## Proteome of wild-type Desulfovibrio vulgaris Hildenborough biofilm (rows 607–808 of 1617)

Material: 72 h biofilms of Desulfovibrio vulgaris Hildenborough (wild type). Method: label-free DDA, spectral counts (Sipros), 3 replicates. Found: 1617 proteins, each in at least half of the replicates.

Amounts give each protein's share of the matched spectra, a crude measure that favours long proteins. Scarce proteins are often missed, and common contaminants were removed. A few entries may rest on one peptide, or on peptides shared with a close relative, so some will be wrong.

DVU0069 hypothetical protein (TIGR) (VIMSS208997): 490 ppm; phsB thiosulfate reductase (phsB) (Shelley Haveman) (VIMSS209105): 490 ppm; DVU1039 lipoprotein, putative (TIGR) (VIMSS206473): 490 ppm; coxB cytochrome c oxidase, subunit II, putative (TIGR) (VIMSS207277): 490 ppm; DVU2970 acetyltransferase, GNAT family (TIGR) (VIMSS208483): 490 ppm; DVU1847 conserved hypothetical protein (TIGR) (VIMSS207313): 490 ppm; DVU2805 cobalamin synthesis protein/P47K family (TIGR) (VIMSS208313): 480 ppm; DVU0765 hydroxypyruvate reductase, putative (TIGR) (VIMSS206191): 480 ppm; DVU1458 chemotaxis protein CheZ, putative (TIGR) (VIMSS206902): 480 ppm; rplV ribosomal protein L22 (TIGR) (VIMSS206750): 480 ppm; ispH hydroxymethylbutenyl pyrophosphate reductase (TIGR) (VIMSS208983): 480 ppm; rplS ribosomal protein L19 (TIGR) (VIMSS206262): 480 ppm; DVU1981 conserved hypothetical protein (TIGR) (VIMSS207452): 480 ppm; DVU2240 hydantoinase/oxoprolinase family protein (TIGR) (VIMSS207724): 470 ppm; trxB-2 thioredoxin reductase (TIGR) (VIMSS207304): 470 ppm; DVU3002 conserved domain protein (TIGR) (VIMSS208515): 470 ppm; DVU0609 lipoprotein, putative (TIGR) (VIMSS209553): 470 ppm; fabG 3-oxoacyl-(acyl-carrier-protein) reductase (TIGR) (VIMSS206645): 470 ppm; DVU0084 translation initiation factor, aIF-2BI family, putative (TIGR) (VIMSS209012): 470 ppm; DVU3047 aminotransferase, class IV (TIGR) (VIMSS208562): 470 ppm; hypB hydrogenase accessory protein HypB (TIGR) (VIMSS207816): 470 ppm.
atoC sigma-54 dependent transcriptional regulator/response regulator (TIGR) (VIMSS208742): 470 ppm; DVU1219 conserved hypothetical protein (TIGR) (VIMSS206658): 460 ppm; aor-2 aldehyde:ferredoxin oxidoreductase, tungsten-containing, putative (TIGR) (VIMSS206111): 460 ppm; DVU0876 metallo-beta-lactamase family protein (TIGR) (VIMSS206304): 460 ppm; Protein-coding gene membrane protein, putative (TIGR) (VIMSS206375): 460 ppm; DVU1941 HAD-superfamily hydrolase, subfamily IIA (TIGR) (VIMSS207411): 460 ppm; rpsR ribosomal protein S18 (TIGR) (VIMSS206389): 460 ppm; DVUA0130 CRISPR-associated protein, CT1134 family (TIGR) (VIMSS408386): 460 ppm; lpxD UDP-3-O-(R-3-hydroxymyristoyl)-glucosamine N-acyltransferase (TIGR) (VIMSS207857): 460 ppm; rluD/coaE ribosomal large subunit pseudouridine synthase D/dephospho-CoA kinase (TIGR) (VIMSS206458): 460 ppm; DVU1429 GTP-binding protein (TIGR) (VIMSS206873): 460 ppm; DVU0094 methyl-accepting chemotaxis protein (TIGR) (VIMSS209023): 460 ppm; wcaG GDP-fucose synthetase (TIGR) (VIMSS209019): 460 ppm; DVU1690 transcriptional regulator, TetR family (TIGR) (VIMSS207149): 460 ppm; dnaE DNA polymerase III, alpha subunit (TIGR) (VIMSS206795): 460 ppm; flrC sigma-54 dependent transcriptional regulator (TIGR) (VIMSS209621): 460 ppm; DVU0589 molybdopterin-guanine dinucleotide biosynthesis protein B, putative (TIGR) (VIMSS209533): 460 ppm; DVU2290 hydrogenase, CooU subunit, putative (TIGR) (VIMSS207777): 460 ppm; DVU1583 TPR domain protein (TIGR) (VIMSS207034): 450 ppm; nadB L-aspartate oxidase (TIGR) (VIMSS207274): 450 ppm; DVU1144 transcriptional regulator, Cro/CI family (TIGR) (VIMSS206580): 450 ppm.
DVU0495 conserved hypothetical protein (TIGR) (VIMSS209432): 450 ppm; DVU0423 universal stress protein family (TIGR) (VIMSS209359): 450 ppm; prfB peptide chain release factor 2, programmed frameshift (TIGR) (VIMSS207327): 450 ppm; oppD oligopeptide/dipeptide ABC transporter, ATP-binding protein (TIGR) (VIMSS209099): 450 ppm; trpC indole-3-glycerol phosphate synthase (TIGR) (VIMSS209404): 450 ppm; trpG anthranilate synthase, glutamine amidotransferase component (TIGR) (VIMSS209402): 450 ppm; E.coliMinDlike) MRP family protein (TIGR) (VIMSS207817): 450 ppm; DVU0240 Protein-coding gene hypothetical protein (TIGR) (VIMSS209173): 450 ppm; DVU0494 aminotransferase, class V (TIGR) (VIMSS209431): 450 ppm; DVU0629 transcriptional regulator, TetR family (TIGR) (VIMSS209575): 450 ppm; cheV-3 chemotaxis protein CheV (TIGR) (VIMSS206424): 450 ppm; DVU2250 AMP-binding protein (TIGR) (VIMSS207735): 450 ppm; rfaD ADP-L-glycero-D-mannoheptose-6-epimerase (TIGR) (VIMSS209417): 450 ppm; DVU0968 amino acid ABC transporter, ATP-binding protein (TIGR) (VIMSS206400): 450 ppm; kdsB 3-deoxy-D-manno-octulosonate cytidylyltransferase (TIGR) (VIMSS209275): 440 ppm; ahpC alkyl hydroperoxide reductase C (Dmitry Rodionov) (VIMSS207732): 440 ppm; ltaE threonine aldolase, low-specificity (TIGR) (VIMSS207344): 440 ppm; DVU3084 transcriptional regulator, putative (TIGR) (VIMSS208600): 440 ppm; secF protein-export membrane protein SecF (TIGR) (VIMSS207283): 430 ppm; DVU0577 formate dehydrogenase formation protein FdhE, putative (TIGR) (VIMSS209520): 430 ppm; DVU3018 radical SAM domain protein (TIGR) (VIMSS208531): 430 ppm.
DVU0182 radical SAM domain protein (TIGR) (VIMSS209115): 430 ppm; hynA-2 periplasmic (VIMSS208023): 430 ppm; cheW-2 chemotaxis protein CheW (TIGR) (VIMSS207372): 430 ppm; cysK cysteine synthase A (TIGR) (VIMSS206086): 430 ppm; DVU1950 indolepyruvate ferredoxin oxidoreductase, beta subunit, putative (TIGR) (VIMSS207420): 430 ppm; relA GTP pyrophosphokinase (TIGR) (VIMSS207557): 430 ppm; rplW ribosomal protein L23 (TIGR) (VIMSS206747): 430 ppm; DVU2105 hypothetical protein (TIGR) (VIMSS207581): 430 ppm; DVU0242 SEC-C motif domain protein (TIGR) (VIMSS209175): 430 ppm; DVUA0020 type II restriction endonuclease, putative (TIGR) (VIMSS209704): 420 ppm; DVU3161 ABC transporter, ATP-binding protein (TIGR) (VIMSS208681): 420 ppm; DORF28911 Protein-coding gene (VIMSS11399159): 420 ppm; rplX ribosomal protein L24 (TIGR) (VIMSS206756): 420 ppm; DVU2224 hypothetical protein (TIGR) (VIMSS207708): 420 ppm; DVU2326 conserved domain protein (TIGR) (VIMSS207813): 420 ppm; DVU0018 methyl-accepting chemotaxis protein, putative (TIGR) (VIMSS208945): 420 ppm; ptB phosphotransbutyrylase (TIGR) (VIMSS209573): 420 ppm; DVU2516 CBS domain protein (TIGR) (VIMSS208013): 420 ppm; DVU0388 amino acid ABC transporter, ATP-binding protein (TIGR) (VIMSS209324): 420 ppm; divIVA cell-division initiation protein DivIVA (TIGR) (VIMSS206815): 420 ppm; DVU3070 conserved hypothetical protein (TIGR) (VIMSS208586): 420 ppm.
thiG thiG protein (TIGR) (VIMSS408350): 420 ppm; flgI flagellar P-ring protein FlgI (TIGR) (VIMSS209454): 420 ppm; pdxJ pyridoxal phosphate biosynthetic protein PdxJ (TIGR) (VIMSS207377): 410 ppm; DVU0750 methyl-accepting chemotaxis protein (TIGR) (VIMSS206176): 410 ppm; DVU1243 conserved hypothetical protein (TIGR) (VIMSS206682): 410 ppm; cheY-2 chemotaxis protein CheY (TIGR) (VIMSS207547): 410 ppm; recN DNA repair protein RecN (TIGR) (VIMSS207957): 410 ppm; DVU0637 conserved hypothetical protein (TIGR) (VIMSS209583): 410 ppm; gcvPA glycine cleavage system P protein, subunit 1 (TIGR) (VIMSS206869): 410 ppm; Protein-coding gene hypothetical protein (TIGR) (VIMSS208693): 410 ppm; argC N-acetyl-gamma-glutamyl-phosphate reductase (TIGR) (VIMSS209429): 410 ppm; rpoC DNA-directed RNA polymerase, beta prime subunit (TIGR) (Rev2_VIMSS208439): 410 ppm, seen in 2 of 3; rfbE aminotransferase, DegT/DnrJ/EryC1/StrS family (TIGR) (VIMSS209003): 410 ppm; DVU0158 conserved hypothetical protein TIGR00104 (TIGR) (VIMSS209090): 410 ppm; DVU0898 conserved hypothetical protein (TIGR) (VIMSS206326): 410 ppm; rpsP ribosomal protein S16 (TIGR) (VIMSS206266): 410 ppm; lpsC aminotransferase, DegT/DnrJ/EryC1/StrS family (TIGR) (VIMSS208523): 400 ppm; DVU1805 GGDEF domain protein (TIGR) (VIMSS207270): 400 ppm; DVU2288 hydrogenase, CooL subunit, putative (TIGR) (VIMSS207775): 400 ppm; DVU0578 formate dehydrogenase accessory protein FdhD, putative (TIGR) (VIMSS209521): 400 ppm; hdrC heterodisulfide reductase, C subunit (TIGR) (VIMSS207895): 400 ppm.
DVU0262 hypothetical protein (TIGR) (VIMSS209196): 400 ppm; Protein-coding gene DNA-binding protein, putative (TIGR) (VIMSS206106): 400 ppm; DVU2439 efflux transporter, RND family, MFP subunit (TIGR) (VIMSS207932): 400 ppm; ftsK FtsK/SpoIIIE family protein (TIGR) (VIMSS207126): 390 ppm; DVU0410 hypothetical protein (TIGR) (VIMSS209346): 390 ppm; DORF43423 Protein-coding gene (VIMSS11399238): 390 ppm; glmU UDP-N-acetylglucosamine pyrophosphorylase, putative (TIGR) (VIMSS208167): 390 ppm; znuA periplasmic component of zinc ABC transporter (Dmitry Rodionov) (VIMSS206785): 390 ppm; DVU2211 hypothetical protein (TIGR) (VIMSS207695): 390 ppm; livF branched-chain amino acid ABC transporter, ATP-binding protein (TIGR) (VIMSS206141): 390 ppm; potD-1 polyamine ABC transporter, periplasmic polyamine-binding protein (TIGR) (VIMSS209024): 390 ppm; dapF diaminopimelate epimerase (TIGR) (VIMSS207333): 390 ppm; selA L-seryl-tRNA selenium transferase (TIGR) (VIMSS208392): 390 ppm; DVU1791 GatB/Yqey family protein (TIGR) (VIMSS207256): 380 ppm; grpE heat shock protein GrpE (TIGR) (VIMSS206239): 380 ppm; ppsA phosphoenolpyruvate synthase, putative (TIGR) (Rev2_VIMSS207298): 380 ppm; DVU0945 sensor histidine kinase (TIGR) (VIMSS206377): 380 ppm; lpsC aminotransferase, DegT/DnrJ/EryC1/StrS family (TIGR) (VIMSS209286): 380 ppm; DVU1400 methyl-accepting chemotaxis protein (TIGR) (VIMSS206843): 380 ppm; DVU1886 hypothetical protein (TIGR) (VIMSS207352): 380 ppm; hpt hypoxanthine phosphoribosyltransferase (TIGR) (VIMSS207039): 380 ppm.
fliN flagellar motor switch protein FliN (TIGR) (VIMSS208974): 380 ppm; ilvE branched-chain amino acid aminotransferase (TIGR) (VIMSS208718): 380 ppm; cheY-1 chemotaxis protein CheY (TIGR) (VIMSS207044): 380 ppm; DVU3125 lipoprotein, putative (TIGR) (VIMSS208643): 380 ppm; acpD acyl carrier protein phosphodiesterase (TIGR) (VIMSS208045): 380 ppm; DVU1843 hypothetical protein (TIGR) (VIMSS207309): 380 ppm; DVU3107 cytochrome c family protein (TIGR) (VIMSS208625): 380 ppm; ntrX sigma-54 dependent transcriptional regulator/response regulator (TIGR) (VIMSS208444): 370 ppm; DVU1931 iron-sulfur cluster-binding protein (TIGR) (VIMSS207401): 370 ppm; gid gid protein (TIGR) (VIMSS207838): 370 ppm; glyQ glycyl-tRNA synthetase, alpha subunit (TIGR) (VIMSS207366): 370 ppm; lepA GTP-binding protein LepA (TIGR) (VIMSS206128): 370 ppm; DVU0408 response regulator/sensory box/GGDEF domain/EAL domain protein (TIGR) (VIMSS209344): 370 ppm; DVU1613 pyridine nucleotide-disulfide oxidoreductase (TIGR) (VIMSS207064): 370 ppm; DVU1032 hypothetical protein (TIGR) (VIMSS206466): 370 ppm; DVU2582 transcriptional regulator, TetR family (TIGR) (VIMSS208080): 370 ppm; DVU0276 conserved hypothetical protein (TIGR) (VIMSS209210): 370 ppm; flgH flagellar L-ring protein FlgH (TIGR) (VIMSS209453): 370 ppm; DVU0561 glycosyl transferase, group 1 family protein (TIGR) (VIMSS209502): 370 ppm; tgt queuine tRNA-ribosyltransferase (TIGR) (VIMSS206152): 370 ppm; DVU2897 conserved hypothetical protein (TIGR) (VIMSS208406): 360 ppm.
DVU3395 peptidase, M23/M37 family (TIGR) (VIMSS208924): 360 ppm; dcrA methyl-accepting chemotaxis protein DcrA (TIGR) (VIMSS208703): 360 ppm; DVU1157 sensory box histidine kinase (TIGR) (VIMSS206595): 360 ppm; DVU1572 transcriptional regulator, CarD family (TIGR) (VIMSS207022): 360 ppm; DVU1882 HDIG domain protein (TIGR) (VIMSS207348): 360 ppm; tatB twin-arginine translocation protein TatB (TIGR) (VIMSS206476): 360 ppm; yviF conserved hypothetical protein (TIGR) (VIMSS209461): 360 ppm; fabH 3-oxoacyl-(acyl-carrier-protein) synthase III (TIGR) (VIMSS206646): 360 ppm; ebs SPFH domain/Band 7 family protein (TIGR) (VIMSS208882): 360 ppm; purH IMP cyclohydrolase, putative (TIGR) (VIMSS208758): 360 ppm; Protein-coding gene hypothetical protein (TIGR) (VIMSS207055): 360 ppm; fmt methionyl-tRNA formyltransferase (TIGR) (VIMSS208892): 360 ppm; DVU1236 amino acid ABC transporter, ATP-binding protein (TIGR) (VIMSS206675): 360 ppm; ligA DNA ligase, NAD-dependent (TIGR) (VIMSS207059): 360 ppm; DVU1942 DAK2 domain/degV family protein (TIGR) (VIMSS207412): 360 ppm; DVU2544 iron-sulfur cluster-binding protein (TIGR) (VIMSS208041): 350 ppm; pyrD dihydroorotate dehydrogenase (TIGR) (VIMSS208842): 350 ppm; DVU1366 lipoprotein, putative (TIGR) (VIMSS206808): 350 ppm; DVU2747 hypothetical protein (TIGR) (VIMSS208253): 350 ppm; DVU3152 sensory box histidine kinase (TIGR) (VIMSS208671): 350 ppm; DVU1658 transaldolase, putative (TIGR) (VIMSS207117): 350 ppm.
infA-2 translation initiation factor IF-1 (TIGR) (VIMSS207700): 350 ppm; flrA sigma-54 dependent transcriptional regulator (TIGR) (VIMSS208403): 350 ppm; cobI precorrin-2 C20-methyltransferase (TIGR) (VIMSS206065): 350 ppm; nrdH glutaredoxin, putative (TIGR) (VIMSS206311): 350 ppm; rpoZ DNA-directed RNA polymerase, omega subunit (TIGR) (VIMSS208765): 350 ppm; lpdA 2-oxoglutarate dehydrogenase, E3 component, lipoamide dehydrogenase (TIGR) (VIMSS206867): 350 ppm; cysE serine O-acetyltransferase (TIGR) (VIMSS206085): 350 ppm; DVU0681 sensor histidine kinase/response regulator (TIGR) (VIMSS206105): 350 ppm; panC pantoate--beta-alanine ligase (TIGR) (VIMSS207941): 350 ppm; DVU3008 NeuB family protein (TIGR) (VIMSS208521): 350 ppm; DVU0456 DHH family protein (TIGR) (VIMSS209392): 350 ppm; hisD histidinol dehydrogenase (TIGR) (VIMSS206223): 340 ppm; Protein-coding gene RNA methyltransferase, TrmH family, group 3 (TIGR) (VIMSS208970): 340 ppm; thiH thiH protein (TIGR) (VIMSS207568): 340 ppm; isf-1 FMN reductase, NADPH-dependent (TIGR) (VIMSS206246): 340 ppm; oorA pyruvate ferredoxin oxidoreductase, alpha subunit, putative (TIGR) (VIMSS207415): 340 ppm; DVU1627 ABC transporter, ATP-binding protein (TIGR) (VIMSS207079): 340 ppm; DVU0246 pyruvate phosphate dikinase, PEP/pyruvate binding domain protein (TIGR) (VIMSS209179): 340 ppm; miaB tRNA-i(6)A37 modification enzyme MiaB (TIGR) (VIMSS206416): 340 ppm; DVU1382 HesB family selenoprotein (TIGR) (VIMSS206824): 340 ppm; DVU1177 hypothetical protein (TIGR) (VIMSS206617): 340 ppm.
DVU1651 conserved hypothetical protein (TIGR) (VIMSS207110): 340 ppm; rpsT ribosomal protein S20 (TIGR) (VIMSS207364): 340 ppm; flaB3 flagellin (TIGR) (VIMSS207937): 340 ppm; ppiB-1 peptidyl-prolyl cis-trans isomerase B (TIGR) (VIMSS209217): 340 ppm; VIMSS207236: 340 ppm; DVU2697 hypothetical protein (TIGR) (VIMSS208198): 330 ppm; Protein-coding gene DNA-binding domain, excisionase family (TIGR) (VIMSS208714): 330 ppm; trpA tryptophan synthase, alpha subunit (TIGR) (VIMSS209407): 330 ppm; gltD pyridine nucleotide-disulfide oxidoreductase (TIGR) (VIMSS207237): 330 ppm; soj ParA family protein (TIGR) (VIMSS209720): 330 ppm; DVU1438 cobyrinic acid a,c-diamide synthase family protein (TIGR) (VIMSS206882): 330 ppm; DVUA0072 glycosyl transferase, group 1 family protein (TIGR) (VIMSS209648): 330 ppm; DVU2744 high-affinity branched-chain amino acid ABC transporter, perisplasmic amino acid binding protein (TIGR) (VIMSS208250): 330 ppm.